Homo sapiens CENPE Centromere-associated protein E [Q02224] (entries 1 to 175 of 351)

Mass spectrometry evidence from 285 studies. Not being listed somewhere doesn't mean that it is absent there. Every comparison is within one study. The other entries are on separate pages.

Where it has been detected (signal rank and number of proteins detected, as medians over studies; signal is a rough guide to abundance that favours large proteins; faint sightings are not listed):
* myotubes  #120 of 4800 (1 study)
* Flp-In 293 cells  #320 of 7700 (1 study)
* OCI-Ly1 cells  #400 of 7900 (1 study)
* stool  #92 of 370 (1 study)
* KBM-7 cells  #500 of 7500 (1 study)
* HEK293 Flp-In cells  #720 of 8400 (1 study)
* LM2 cells  #970 of 7400 (1 study)
* heart left ventricle  #640 of 2800 (2 studies, 440 to 840)
* giant cell tumor of bone cells  #1100 of 7000 (1 study)
* embryoid bodies  #1200 of 7200 (1 study)
* RC-K8 cells  #1200 of 7800 (1 study)
* osteosarcoma cells  #1200 of 7100 (1 study)
* osteoblasts  #1200 of 7100 (1 study)
* NALM-6 cells  #1300 of 8100 (1 study)
* bone marrow mesenchymal stem cells  #1300 of 7100 (1 study)
* lymph node  #700 of 2000 (1 study)
* MO3.13 cells  #630 of 1400 (2 studies, 380 to 880)
* DAOY cells  #1500 of 7000 (1 study)
* cholangiocytes  #1600 of 7500 (1 study)
* T-ALL cells  #1600 of 7500 (1 study)
* thyroid  #920 of 1900 (1 study)
* adipose tissue mast cells  #1200 of 3000 (1 study)
* hTERT RPE-1 cells  #2000 of 7800 (2 studies, 1600 to 2400)
* hCMEC/D3 cells  #1700 of 5500 (2 studies, 430 to 2900)
* iPSC-derived neural stem cells (Homo sapiens with Zika virus)  #920 of 1500 (1 study)
* OVCAR-8 cells  #2000 of 6600 (1 study)
* iPSC-derived neural stem cells  #960 of 1500 (1 study)
* skin mast cells  #1400 of 2900 (1 study)
* HLE-B3 cells  #1800 of 4600 (1 study)
* embryonic stem cells  #2500 of 9000 (3 studies, 2100 to 4400)
* 1321N1 cells  #2700 of 11000 (1 study)
* anus  #1300 of 2600 (1 study)
* cancer cell lines  #2300 of 7300 (1 study)
* CD8+ T cell clones  #1500 of 2800 (1 study)
* monocytes  #1600 of 3400 (1 study)
* CD34+ hematopoietic stem/progenitor cells  #2300 of 7000 (1 study)
* A375 cells  #2400 of 7400 (4 studies, 1400 to 4900)
* SK-OV-3 cells  #2000 of 4800 (1 study)
* EGI-1 cells  #2200 of 5800 (1 study)
* HT-1080 cells  #2700 of 8500 (2 studies, 2200 to 3200)
* dental pulp stem cells  #1900 of 4400 (1 study)
* MD55A3 cells  #2600 of 7700 (1 study)
* D283 Med cells  #2900 of 9600 (1 study)
* urothelial cells (Homo sapiens with BK polyomavirus)  #2600 of 7500 (1 study)
* HAP1 cells  #2600 of 7200 (8 studies, middle half 790 to 3200)
* urothelial cells  #2600 of 7500 (1 study)
* pluripotent stem cell-derived neurons  #2000 of 4100 (1 study)
* MDA-MB-468 cells  #3300 of 11000 (1 study)
* foreskin fibroblasts  #2700 of 7200 (1 study)
* TIG-3 cells  #2600 of 6700 (1 study)
* glioblastoma cells  #3000 of 8700 (2 studies, 2300 to 3800)
* K562 cells  #2700 of 6900 (11 studies, middle half 2300 to 3800)
* K029A cells  #2700 of 6600 (1 study)
* transplanted colon organoids  #2300 of 4700 (1 study)
* cerebral cortex  #2100 of 3700 (1 study)
* Flp-In T-REx 293 cells  #3100 of 8300 (1 study)
* mesenchymal stem cells  #2800 of 6900 (2 studies, 2600 to 3100)
* HL-60 cells  #2600 of 5600 (2 studies, 2400 to 2700)
* SK-MEL-28 cells  #3600 of 11000 (1 study)
* colon organoids  #3000 of 7500 (1 study)
* colon goblet cells  #2900 of 6800 (1 study)
* fibroblasts  #3100 of 7500 (2 studies, 2500 to 3700)
* RPE1 cells  #1900 of 2900 (1 study)
* RPMI 8226 cells  #2500 of 4900 (1 study)
* macrophages  #2200 of 3900 (1 study)
* peripheral blood leukemia cells  #2700 of 5500 (1 study)
* Ewing sarcoma cells  #3100 of 7300 (1 study)
* JJN-3 cells  #3300 of 8400 (1 study)
* BT-20 cells  #3300 of 8100 (1 study)
* iPSC-derived neurons  #3100 of 6900 (3 studies, 2500 to 5400)
* hESC-derived organoids  #3200 of 7200 (1 study)
* renal proximal tubular epithelial cells (Homo sapiens with BK polyomavirus)  #3200 of 7500 (1 study)
* COR-L24 cells  #3500 of 8500 (1 study)
* U2OS cells  #3200 of 7400 (7 studies, 1700 to 6000)
* LS180 cells  #3900 of 11000 (1 study)
* LX-2 cells  #3200 of 7300 (2 studies, 2800 to 3700)
* A549 cells  #3200 of 7300 (6 studies, 180 to 4500)
* hepatocyte spheroids  #2200 of 3200 (1 study)
* keratinocytes  #2500 of 4300 (1 study)
* 2-cell embryo  #3000 of 6100 (1 study)
* H1299 cells  #3300 of 7500 (2 studies, 2100 to 4600)
* HEK293 cells  #3300 of 7100 (19 studies, middle half 2900 to 4000)
* A549-ACE2 cells  #3100 of 6300 (1 study)
* U-937 cells  #2400 of 3700 (3 studies, 180 to 3600)
* MDA-MB-231 cells  #3200 of 6600 (11 studies, middle half 3000 to 3600)
* RKO cells  #3300 of 7200 (2 studies, 1800 to 4900)
* OECM-1 cells  #3200 of 6700 (1 study)
* SET-2 cells  #3000 of 5900 (1 study)
* BT-549 cells  #3400 of 7200 (2 studies, 3000 to 3800)
* renal proximal tubular epithelial cells  #3500 of 7500 (1 study)
* 1BR3-hTERT cells  #3500 of 7400 (1 study)
* sperm  #3100 of 5600 (2 studies, 1300 to 4800)
* Huh7 cells  #4100 of 9800 (3 studies, 4000 to 5300)
* brain  #2600 of 3800 (1 study)
* CHME3 cells  #2600 of 3800 (1 study)
* HaCaT cells (Homo sapiens with Human alphaherpesvirus 1)  #3200 of 5800 (1 study)
* BLM cells  #3700 of 7700 (1 study)
* fibroblasts (Homo sapiens with Murine respirovirus)  #3600 of 7300 (1 study)
* MCF7 cells  #3600 of 7200 (8 studies, middle half 2400 to 4300)
* SNU-C5 cells (Homo sapiens with Escherichia coli)  #4000 of 9100 (1 study)
* trophectoderm-like cells  #4000 of 8600 (1 study)
* cultured breast cell line  #3600 of 6900 (1 study)
* neural stem cells  #3900 of 8400 (2 studies, 2500 to 5400)
* peripheral blood AML blasts  #3200 of 5500 (1 study)
* A549-ACE2 cells (Homo sapiens with Severe acute respiratory syndrome coronavirus 2)  #3400 of 6300 (1 study)
* AML cells  #3600 of 6600 (1 study)
* PANC-1 cells  #3700 of 7200 (4 studies, 2700 to 4500)
* HCT116 cells  #3900 of 8100 (6 studies, 1700 to 5100)
* SNU-C5 cells  #4000 of 8000 (1 study)
* MEL202 R625G-DEG cells  #4000 of 7900 (1 study)
* HepG2 cells  #4000 of 8200 (2 studies, 3300 to 4800)
* A549 cells (Homo sapiens with Simian adenovirus Y25 with Severe acute respiratory syndrome coronavirus 2)  #3600 of 6400 (1 study)
* A673 cells  #3600 of 6300 (1 study)
* HEK293T cells  #3800 of 7100 (18 studies, middle half 2700 to 4900)
* MIA PaCa-2 cells  #3600 of 6500 (2 studies, 3500 to 3800)
* 22Rv1 cells  #3900 of 7300 (1 study)
* 293T cells (Homo sapiens with Severe acute respiratory syndrome coronavirus 2)  #4000 of 7600 (1 study)
* mammary epithelial and breast cancer cell lines  #3000 of 4300 (1 study)
* MOLT-4 cells  #3600 of 6100 (1 study)
* 293T cells  #4000 of 7600 (1 study)
* induced pluripotent stem cells  #4100 of 7800 (8 studies, middle half 2800 to 4400)
* Mast97 cells  #4300 of 8700 (1 study)
* T-REx-293 cells  #3900 of 7100 (2 studies, 3600 to 4200)
* Huh7 cells (Homo sapiens with Severe acute respiratory syndrome coronavirus 2)  #4000 of 7600 (1 study)
* NB4 cells  #3600 of 6000 (1 study)
* LNCaP AI cells  #3800 of 6700 (1 study)
* H9 embryonic stem cells  #3200 of 4600 (1 study)
* GP2d cells  #3800 of 6700 (1 study)
* Jurkat cells  #4100 of 7600 (6 studies, 140 to 5800)
* PEO1 cells  #3700 of 6300 (1 study)
* glioma stem cells  #4400 of 8500 (2 studies, 4300 to 4400)
* prostate cancer organoids  #4000 of 7100 (1 study)
* HFFF2 cells (Homo sapiens with Human betaherpesvirus 5)  #3900 of 6800 (1 study)
* iPSC-derived cardiomyocytes  #4400 of 8500 (2 studies, 4200 to 4600)
* NCI-H929 cells  #4500 of 8500 (1 study)
* THP-1 cells  #3800 of 6000 (4 studies, 2100 to 4200)
* luminal progenitor cells  #3700 of 5800 (1 study)
* SH-SY5Y cells  #4700 of 9400 (5 studies, 990 to 6700)
* HaCaT cells  #4100 of 7100 (2 studies, 3200 to 5100)
* SW1990 cells  #4200 of 7000 (1 study)
* T47D cells  #4000 of 6400 (2 studies, 3900 to 4100)
* KM12 cells  #4100 of 6700 (1 study)
* SD-1 cells  #3800 of 5700 (1 study)
* MAST109 cells  #4800 of 8700 (1 study)
* Ishikawa cells  #4200 of 6800 (1 study)
* OV231 cells  #4300 of 7200 (1 study)
* KYSE-270 cells  #4700 of 8300 (1 study)
* HMC3 cells  #4700 of 8200 (1 study)
* mesangial cells  #4300 of 6800 (1 study)
* lymphoma cell lines  #5100 of 9100 (1 study)
* KG-1 cells  #4100 of 6000 (1 study)
* SU.86.86 cells  #4800 of 7900 (1 study)
* tumor  #4200 of 6200 (1 study)
* OVCAR-3 cells  #5000 of 8700 (2 studies, 3800 to 6300)
* GAMG cells  #4600 of 7400 (1 study)
* HPAC cells  #4200 of 6100 (1 study)
* OV81.2 cells  #4700 of 7200 (1 study)
* blood outgrowth endothelial cells  #5100 of 8300 (1 study)
* LPS141 cells  #5100 of 8200 (1 study)
* IMR-90 cells  #4900 of 7500 (1 study)
* WM239A cells  #4800 of 7200 (1 study)
* LS1034 cells  #5000 of 7900 (1 study)
* SEM cells  #5100 of 8100 (1 study)
* MCF7 and T47D cells  #4900 of 7400 (1 study)
* Ramos cells  #4700 of 6800 (1 study)
* SW480 cells  #5200 of 7900 (3 studies, 1800 to 6000)
* SW620 cells  #5200 of 7900 (1 study)
* U-87 MG cells  #5000 of 7400 (1 study)
* KCNR cells  #5700 of 8700 (1 study)
* cultured cancer cells  #5600 of 8300 (1 study)
* NCI-H1975 cells  #5500 of 7900 (1 study)
* SK-MEL-147 cells  #5500 of 8000 (1 study)
* kidney tubular epithelial cells  #6200 of 9200 (1 study)
* PC-3 cells  #6200 of 9000 (1 study)

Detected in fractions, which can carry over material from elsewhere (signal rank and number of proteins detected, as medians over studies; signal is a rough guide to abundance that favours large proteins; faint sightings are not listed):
* fibroblasts, organelles (Homo sapiens with Murine respirovirus)  #260 of 6700 (1 study)